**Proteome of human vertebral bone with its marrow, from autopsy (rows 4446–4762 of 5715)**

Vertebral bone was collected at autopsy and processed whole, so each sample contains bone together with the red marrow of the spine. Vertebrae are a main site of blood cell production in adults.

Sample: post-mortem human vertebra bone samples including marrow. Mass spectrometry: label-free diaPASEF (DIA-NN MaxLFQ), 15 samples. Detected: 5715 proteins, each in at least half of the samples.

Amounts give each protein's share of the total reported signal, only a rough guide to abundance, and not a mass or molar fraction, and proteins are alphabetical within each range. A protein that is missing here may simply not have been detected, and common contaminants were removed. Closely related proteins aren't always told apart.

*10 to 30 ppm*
• AAMP
• ABCD1
• ABHD5
• ABI3
• ABR
• ACACB
• ACOT11
• ACSF2
• ACSL5
• AGFG2
• AIFM2
• AKAP8
• AKR1C2
• AKT2
• ANAPC2
• ANKRD28
• APOBEC3C
• APOBEC3F
• APOO
• ARHGAP27
• ARID5B
• ARL2BP
• ASMTL
• ASPA
• ATE1
• ATG2A
• ATG2B
• ATG5
• ATP2A1
• ATPAF2
• AUP1
• AURKB
• BABAM2
• BCAT1
• BCKDK
• BET1L
• BICD2
• CADM2
• CARD19
• CARD6
• CASP10
• CASP7
• CCDC126
• CCNB2
• CD151
• CD46
• CD58
• CDH5
• CDK13/CDK12
• CDKN2D
• CENPT
• CEP97
• CIAO2A
• CKS2
• CLEC4D
• CLP1
• CLPTM1
• CLPTM1L
• CNK3/IPCEF1
• CNOT6L
• COA3
• CPSF4
• CRYBG1
• CWC27
• CYLD
• CYP2S1
• DDA1
• DDX59
• DDX60
• DEGS1
• DENND1C
• DHX30
• DHX36
• DLGAP5
• DMAC2L
• DNAJB4
• DNAJC1
• DNTTIP1
• DYNLT1
• EGFL7
• EGLN1
• EIF1AD
• ELP2
• ELP5
• EMC3
• ENGASE
• ENOSF1
• ENPP5
• EPN1
• EPN2
• ERGIC2
• ETV6
• EXOSC5
• FAM20B
• FNTB
• FOXRED1
• GABPB1
• GALC
• GDAP2
• GEMIN4
• GGA1
• GINS4
• GMEB2
• GNPAT
• GOLM2
• GOSR2
• GRAP2
• GTF3C2
• GTF3C3
• GTF3C4
• GZMH
• HAUS1
• HCCS
• HLA-DOA
• HLA-F
• HVCN1
• IDUA
• IFIT1
• IGLV3-16
• IMPACT
• INSR
• INTS8
• IREB2
• ITCH
• ITGAX
• ITPR3
• JMJD6
• JPT2
• KAT7
• KAT8
• KATNA1
• KIAA2013
• L3HYPDH
• LILRA2
• LILRA6
• LIMA1
• LPP
• LSG1
• LSM12
• LSM14B
• LYRM4
• MAP3K7
• MAP4K2
• MBD3
• MCAT
• MCOLN1
• MED17
• MED30
• MED4
• MEI1
• MGMT
• MIF4GD
• MINDY1
• MIOS
• MIS12
• MKRN2
• MOCS3
• MPG
• MPHOSPH6
• MPI
• MPRIP
• MRPL48
• MRPS15
• MT-ND2
• MTMR4
• MTR
• MX2
• MYF6
• MYL1
• MYL2
• MYO1B
• NCK1
• NCKAP1
• NCKIPSD
• NFATC2IP
• NFIA
• NGLY1
• NHSL2
• NKIRAS2
• NOSIP
• NPM3
• NQO1
• NSMCE3
• NSUN5
• NUFIP2
• ORC4
• OVCA2
• OXR1
• PALM2AKAP2
• PAPSS2
• PATL1
• PCYT2
• PDF
• PDK2
• PELO
• PEX5
• PGAM2
• PHIP
• PHOSPHO1
• PIK3C3
• PLA2G15
• PLA2G4A
• PLAT
• PLCD1
• PLXDC2
• PLXNB2
• PLXNC1
• POLA2
• PPFIA1
• PPIL2
• PPP1R10
• PPP1R14B
• PPP2R5C/PPP2R5D
• PPP2R5E
• PPP4R3A
• PROCR
• PRPF38B
• PRUNE2
• PSMG3
• PTPN9
• PWWP2A
• RAB13
• RAB4A
• RABEP2
• RABL2A/RABL2B
• RAP1GAP2
• RASA1
• RASGRP4
• RBM27
• RBPJ
• RICTOR
• RIF1
• RILPL2
• RING1
• RIOK3
• RIOX1
• RIPOR1
• RIPOR2
• RMND1
• RPS27A
• RRM2B
• RRP15
• RWDD4
• SAAL1
• SAFB2/SAFB
• SARM1
• SBNO1
• SEC14L2
• SELENOM
• SERPINA7
• SERPINE1
• SETD1A
• SGF29
• SIRT6
• SLC27A2
• SNX4
• SNX8
• SOAT1
• SORBS1
• SOWAHD
• SPG7
• SSU72
• STEAP4
• SULT1B1
• SVIL
• TAF5
• TAL1
• TASOR
• TATDN1
• TEX2
• TFB1M
• TFIP11
• TGFBR2
• THOC1
• THOC7
• THTPA
• TIGAR
• TINAGL1
• TMA16
• TMBIM1
• TMEM131L
• TOMM22
• TPK1
• TPPP3
• TPRG1L
• TRAK2
• TRAPPC11
• TRAPPC2L
• TRIM47
• TRIP10
• TRMT1L
• TXLNG
• TXNL4A
• UBE2C
• UBE2G1
• UBFD1
• UBP1
• UBR1
• UBXN7
• USP25
• UTP11
• UTP15
• VPS37C
• VPS41
• VPS8
• VWA8
• WDFY2
• WDR36
• WDR70
• YEATS4
• ZBTB7A
• ZC3H13
• ZCCHC3
• ZGPAT
• ZMIZ1
• ZNF148
• ZRANB2